Ubiquitin-ribosomal protein eS31 fusion protein (ubi::crp-6), Neurospora crassa

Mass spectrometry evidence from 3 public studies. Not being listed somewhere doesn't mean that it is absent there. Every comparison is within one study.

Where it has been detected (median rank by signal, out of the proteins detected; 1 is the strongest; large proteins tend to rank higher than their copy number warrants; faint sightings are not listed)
- mycelium	no. 80 of 3600 (1 study)
- conidia	no. 120 of 3600 (1 study)
- cultured cells	no. 250 of 3200 (2 studies, 160 to 350)